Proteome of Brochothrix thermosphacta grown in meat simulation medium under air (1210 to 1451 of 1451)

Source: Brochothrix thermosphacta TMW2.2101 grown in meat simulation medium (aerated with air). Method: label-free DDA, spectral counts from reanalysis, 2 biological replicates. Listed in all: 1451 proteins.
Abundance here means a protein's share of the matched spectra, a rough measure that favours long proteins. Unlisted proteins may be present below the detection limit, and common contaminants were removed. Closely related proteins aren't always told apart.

- cspD – Cold-shock protein	0.017%
- BTBSAS_10023 – Putative HTH-type transcriptional regulator AnsR	0.017%
- pncA – Isochorismatase	0.017%
- CNY62_08105 – Phospholipid kinase	0.017%
- BTBSAS_20008 – Putative transcriptional regulator	0.017%
- BTBSAS_50128 – Uncharacterized protein	0.017%
- nrdG – Anaerobic ribonucleoside-triphosphate reductase-activating protein	0.017%
- CNY62_04045 – DeoR/GlpR transcriptional regulator	0.017%
- gmk – Guanylate kinase	0.017%
- oppB – ABC transporter permease	0.017%
- BTBSAS_310003 – Phospholipase A2-like central domain-containing protein	0.017%
- BTBSAS_10152 – Uncharacterized protein	0.017%
- CNY62_03835 – Thioredoxin	0.017%
- serC – Phosphoserine aminotransferase	0.017%
- CNY62_06810 – DUF1934 domain-containing protein	0.017%
- ribH – 6,7-dimethyl-8-ribityllumazine synthase	0.017%
- BTBSAS_170011 – GIY-YIG domain-containing protein	0.017%
- ytrA – GntR family transcriptional regulator	0.014%
- BTBSAS_110022 – ComE operon protein 2	0.014%
- CNY62_11820 – Asp23/Gls24 family envelope stress response protein	0.014%
- BTBSAS_70009 – Uncharacterized protein	0.014%
- BTBSAS_50091 – DUF421 domain-containing protein	0.014%
- maa – Acetyltransferase	0.014%
- ykrA – Cof-type HAD-IIB family hydrolase	0.014%
- fapR – Fatty acid biosynthesis transcriptional regulator	0.014%
- BTBSAS_10202 – Membrane protein FxsA	0.014%
- CNY62_02385 – N-acetylmuramoyl-L-alanine amidase	0.014%
- CNY62_05375 – DUF4318 domain-containing protein	0.014%
- CNY62_04930 – LLM class flavin-dependent oxidoreductase	0.014%
- yhaJ – Putative membrane protease	0.014%
- CNY62_00425 – Zinc ribbon domain-containing protein	0.014%
- BTBSAS_230009 – Putative membrane bound hydrolase	0.014%
- CNY62_10920 – GDSL family lipase	0.014%
- ycgQ – TIGR03943 family protein	0.014%
- msrC – Free methionine-(R)-sulfoxide reductase	0.014%
- ctaB – Protoheme IX farnesyltransferase	0.014%
- CNY62_00320 – Metal-independent alpha-mannosidase	0.014%
- CNY62_05855 – Sporulation initiation inhibitor protein Soj	0.014%
- CNY62_08405 – HlyC/CorC family transporter	0.014%
- menH – Putative 2-succinyl-6-hydroxy-2,4-cyclohexadiene-1-carboxylate synthase	0.014%
- pupG – Purine nucleoside phosphorylase	0.014%
- CNY62_10595 – Lin0512 family protein	0.014%
- CNY62_02580 – Siphovirus Gp157 family protein	0.014%
- lctP – L-lactate permease	0.014%
- pstS – Phosphate-binding protein	0.014%
- CNY62_10205 – NEAT domain-containing protein	0.014%
- yyaH – Glyoxalase	0.014%
- thiN – Thiamine diphosphokinase	0.014%
- chrB – Chromate transporter	0.014%
- rbsK – Ribokinase	0.014%
- BTBSAS_100028 – Phosphotransferase	0.014%
- yaaK – Nucleoid-associated protein BTBSAS_60042	0.014%
- BTBSAS_20121 – 3-ketoacyl-ACP reductase	0.014%
- CNY62_12190 – Uncharacterized protein	0.014%
- CNY62_09995 – histidine kinase	0.014%
- CNY62_03595 – TetR/AcrR family transcriptional regulator	0.014%
- sdaAB – L-serine deaminase	0.014%
- BTBSAS_10046 – Lactose phosphotransferase system repressor	0.014%
- CNY62_09595 – O-acetylhomoserine aminocarboxypropyltransferase/cysteine synthase	0.014%
- BTBSAS_220031 – Putative membrane protein containing permease domain	0.014%
- hisE – Phosphoribosyl-ATP pyrophosphatase	0.014%
- BTBSAS_260012 – Uncharacterized protein	0.014%
- CNY62_05380 – Uncharacterized protein	0.014%
- sufU – Iron-sulfur cluster assembly sulfur-transfer protein (Zn(2+)-dependent)	0.014%
- BTBSAS_110011 – Signal peptidase I	0.014%
- CNY62_05625 – LysR family transcriptional regulator	0.014%
- CNY62_07380 – DUF1462 domain-containing protein	0.014%
- CNY62_04675 – PTS mannose transporter subunit IIC	0.014%
- fecE – ABC transporter ATP-binding protein	0.014%
- BTBSAS_20257 – Uncharacterized protein	0.014%
- CNY62_02500 – Uncharacterized protein	0.014%
- BTBSAS_50064 – Ketose-bisphosphate aldolase	0.014%
- CNY62_06645 – NUDIX domain-containing protein	0.014%
- BTBSAS_140029 – UPF0346 protein BTBSAS_140029	0.014%
- BTBSAS_140004 – Peptidase S51 dipeptidase E	0.014%
- CNY62_08200 – Thioredoxin	0.014%
- CNY62_01350 – Endonuclease GajA/Old nuclease/RecF-like AAA domain-containing protein	0.014%
- csbD – CsbD family protein	0.014%
- BTBSAS_10169 – UPF0237 protein BTBSAS_10169	0.014%
- CNY62_07770 – WxL domain-containing protein	0.014%
- CNY62_07760 – RidA family protein	0.014%
- trpD – Anthranilate phosphoribosyltransferase	0.014%
- BTBSAS_20016 – Uncharacterized conserved protein	0.014%
- A0A291C1C5 – Thioesterase	0.014%
- BTBSAS_160032 – NAD(P)-dependent oxidoreductase	0.014%
- BTBSAS_110034 – DNA-3-methyladenine glycosylase	0.014%
- BTBSAS_260009 – Putative phosphatidylglycerol lysyltransferase	0.014%
- yozG – Transcriptional regulator	0.011%
- glnM – Amino acid ABC transporter permease	0.011%
- A0A291KHP3 – DUF975 domain-containing protein	0.011%
- murJ – Lipid II flippase	0.011%
- CNY62_03020 – MFS transporter	0.011%
- BTBSAS_260008 – Cytochrome O ubiquinol oxidase	0.011%
- CNY62_02910 – Esterase	0.011%
- CNY62_11200 – DUF2339 domain-containing protein	0.011%
- trpC – indole-3-glycerol-phosphate synthase	0.011%
- BTBSAS_90115 – ABC transporter permease	0.011%
- pyrP – Uracil permease	0.011%
- eutS – BMC domain-containing protein	0.011%
- ypdQ – Putative RNA binding protein	0.011%
- CNY62_04585 – Dicarboxylate/amino acid:cation symporter	0.011%
- CNY62_00145 – N-acetyltransferase	0.011%
- CNY62_12350 – Alpha/beta hydrolase	0.011%
- CNY62_02560 – DUF669 domain-containing protein	0.011%
- CNY62_07680 – Phospholipase	0.011%
- tagD – Glycerol-3-phosphate cytidylyltransferase	0.011%
- CNY62_11485 – rRNA methyltransferase	0.011%
- BTBSAS_10157 – FeS cluster biogenesis domain-containing protein	0.011%
- CNY62_09965 – Lipoprotein	0.011%
- rnyF – Regulator	0.011%
- BTBSAS_20219 – DUF1033 domain-containing protein	0.011%
- niaP – MFS transporter	0.011%
- BTBSAS_50015 – HTH-type transcriptional regulator Xre	0.011%
- BTBSAS_10108 – Anion ABC transporter (Permease)-Major facilitator superfamily MFS_1 transporter	0.011%
- CNY62_07240 – Glycerophosphoryl diester phosphodiesterase	0.011%
- aseR – ArsR family transcriptional regulator	0.011%
- CNY62_06040 – XRE family transcriptional regulator	0.011%
- BTBSAS_10017 – ABC transporter permease	0.011%
- BTBSAS_40121 – DUF3899 domain-containing protein	0.011%
- BTBSAS_10005 – LysR family transcriptional regulator	0.011%
- CNY62_12555 – GNAT family N-acetyltransferase	0.011%
- CNY62_05710 – methylated-DNA--[protein]-cysteine S-methyltransferase	0.011%
- BTBSAS_20129 – Putative transcriptional repressor of nicotinamide riboside utilization	0.011%
- CNY62_05810 – XRE family transcriptional regulator	0.011%
- aroH – chorismate mutase	0.011%
- BTBSAS_10176 – Type VII secretion system protein EssD-like domain-containing protein	0.011%
- dgaF – 2-dehydro-3-deoxy-phosphogluconate aldolase	0.011%
- CNY62_12665 – Uncharacterized protein	0.011%
- BTBSAS_60089 – MepB protein	0.011%
- licT – Transcription antiterminator BglG	0.011%
- CNY62_07250 – Aquaporin family protein	0.011%
- CNY62_11115 – MFS transporter	0.011%
- lgt – Phosphatidylglycerol--prolipoprotein diacylglyceryl transferase	0.011%
- eutM – BMC domain-containing protein	0.011%
- tcyJ – Amino acid ABC transporter substrate-binding protein	0.011%
- CNY62_09155 – GHKL domain-containing protein	0.011%
- CNY62_02420 – Phage tail protein	0.011%
- CNY62_08040 – alpha-L-fucosidase	0.011%
- mreD – Cell-shape determining protein MreD	0.011%
- recX – Regulatory protein RecX	0.011%
- CNY62_04785 – PTS beta-glucoside transporter subunit IIABC	0.011%
- thrB – Homoserine kinase	0.011%
- cspB – Cold-shock protein	0.011%
- BTBSAS_20280 – Predicted transcriptional regulator	0.011%
- BTBSAS_20068 – Putative transcriptional regulator, GntR family	0.011%
- BTBSAS_70003 – Glyoxalase family protein	0.011%
- CNY62_10600 – Nucleotide pyrophosphohydrolase	0.011%
- CNY62_04765 – DUF5068 domain-containing protein	0.011%
- copZ – Copper chaperone	0.011%
- CNY62_09105 – histidine kinase	0.011%
- BTBSAS_100024 – Predicted membrane protein	0.011%
- CNY62_10295 – Metal-dependent hydrolase	0.011%
- CNY62_08265 – 6-phospho-beta-glucosidase	0.011%
- CNY62_03400 – XRE family transcriptional regulator	0.011%
- CNY62_04520 – Pentapeptide repeat-containing protein	0.011%
- CNY62_01105 – Lipocalin-like domain-containing protein	0.011%
- CNY62_07655 – Uncharacterized protein	0.011%
- CNY62_00340 – Ribonucleoside hydrolase RihC	0.011%
- BTBSAS_20272 – Phage tail protein	0.011%
- BTBSAS_10229 – Threonine/serine exporter-like N-terminal domain-containing protein	0.011%
- BTBSAS_50119 – DNA-binding response regulator	0.011%
- BTBSAS_280016 – N-acetyltransferase	0.011%
- kdpC – Potassium-transporting ATPase KdpC subunit	0.011%
- CNY62_07880 – NAD(P)-dependent oxidoreductase	0.011%
- CNY62_08570 – Rrf2 family transcriptional regulator	0.0084%
- ylaN – UPF0358 protein BTBSAS_30079	0.0084%
- CNY62_02430 – Uncharacterized protein	0.0083%
- CNY62_07095 – PDZ domain-containing protein	0.0083%
- CNY62_11345 – Amino acid permease	0.0083%
- CNY62_12545 – Elongation factor 3	0.0083%
- CNY62_07955 – LD-carboxypeptidase	0.0083%
- CNY62_10165 – Magnesium transporter CorA	0.0083%
- CNY62_09765 – Ferredoxin	0.0083%
- CNY62_05455 – Iron ABC transporter ATP-binding protein	0.0083%
- CNY62_01890 – LacI family transcriptional regulator	0.0083%
- BTBSAS_10158 – Putative membrane protein	0.0083%
- BTBSAS_70004 – DUF1093 domain-containing protein	0.0083%
- BTBSAS_70063 – Putative integral inner membrane protein	0.0083%
- czrA – ArsR family transcriptional regulator	0.0083%
- potB – Spermidine/putrescine ABC transporter permease	0.0083%
- CNY62_12195 – YdhG-like domain-containing protein	0.0083%
- potC – Spermidine/putrescine ABC transporter permease PotC	0.0083%
- dtd – D-aminoacyl-tRNA deacylase	0.0083%
- BTBSAS_60119 – Putative bifunctional glycoside hydrolase / transcriptional regulator (AraC/XylS family)	0.0083%
- BTBSAS_180018 – GNAT family N-acetyltransferase	0.0083%
- CNY62_01050 – Transport permease protein	0.0083%
- CNY62_05160 – Uncharacterized protein	0.0083%
- CNY62_01830 – Uncharacterized protein	0.0083%
- walI – Putative regulator of WalRK	0.0083%
- CNY62_01445 – DUF2977 domain-containing protein	0.0083%
- lytS – Sensor histidine kinase	0.0083%
- glnK – Nitrogen-regulated PII-like regulator protein	0.0083%
- CNY62_00500 – PadR family transcriptional regulator	0.0083%
- A0A291KGJ0 – RNA polymerase sigma factor SigS	0.0083%
- rex – Redox-sensing transcriptional repressor Rex	0.0083%
- BTBSAS_20176 – Saccharopine dehydrogenase NADP binding domain-containing protein	0.0083%
- CNY62_01370 – Uncharacterized protein	0.0083%
- BTBSAS_50111 – Transcriptional regulator	0.0083%
- nth – Endonuclease III	0.0083%
- CNY62_00550 – GNAT family N-acetyltransferase	0.0083%
- CNY62_09900 – IDEAL domain-containing protein	0.0083%
- mntH – Divalent metal cation transporter MntH	0.0083%
- CNY62_00030 – Insulinase family protein	0.0083%
- ylmG – Factor involved in shape determination and osmotic tolerance	0.0083%
- BTBSAS_10220 – Heme response regulator HssR	0.0083%
- BTBSAS_230007 – Uncharacterized protein	0.0083%
- BTBSAS_10055 – Uncharacterized protein	0.0083%
- BTBSAS_20084 – LuxR family transcriptional regulator	0.0083%
- CNY62_03585 – Rrf2 family transcriptional regulator	0.0083%
- BTBSAS_30053 – DUF1700 domain-containing protein	0.0083%
- rsgA – Small ribosomal subunit biogenesis GTPase RsgA	0.0083%
- CNY62_08045 – LacI family transcriptional regulator	0.0083%
- BTBSAS_10319 – Putative 4-oxalocrotonate tautomerase, isomerase activity	0.0083%
- cmoJ – Monooxygenase S-alkyl substrates	0.0083%
- BTBSAS_10242 – Malate transporter	0.0083%
- CNY62_04565 – Glycoside hydrolase family 1 protein	0.0083%
- ylqD – YlqD protein	0.0083%
- licB – PTS sugar transporter subunit IIB	0.0083%
- CNY62_04650 – Chitinase	0.0083%
- fruA – Putative PTS system fructose-specific EIIABC component	0.0083%
- CNY62_03685 – Multidrug export protein MepA	0.0083%
- CNY62_12765 – Uroporphyrinogen-III synthase	0.0083%
- ung – Uracil-DNA glycosylase	0.0083%
- BTBSAS_30131 – Putative cell wall-associated hydrolase	0.0083%
- BTBSAS_110072 – ParB/Sulfiredoxin domain-containing protein	0.0083%
- BTBSAS_150013 – Putative lipase/esterase	0.0083%
- phoU – Phosphate-specific transport system accessory protein PhoU	0.0083%
- BTBSAS_60011 – Putative septum formation initiator DivIC	0.0083%
- CNY62_00470 – MarR family transcriptional regulator	0.0083%
- BTBSAS_60082 – Putative HTH-type transcriptional regulator	0.0083%
- iolT – Myo-inositol transporter	0.0083%
- codV – Tyrosine recombinase XerC	0.0083%
- ytcD – Transcriptional regulator	0.0083%
- CNY62_04610 – ABC transporter permease	0.0083%
- trpE – Anthranilate synthase component 1	0.0083%
- BTBSAS_10031 – Uncharacterized protein	0.0083%
- levD – Fructose-specific PTS enzymes: IIA component	0.0083%
- ywhB – Tautomerase	0.0083%
- CNY62_07425 – Lipoprotein	0.0083%
- BTBSAS_30024 – Sigma-w pathway protein ysdB	0.0083%
- CNY62_01860 – D-ribose ABC transporter substrate-binding protein	0.0082%
- lysP – Lysine transporter, lysine specific permease	0.0082%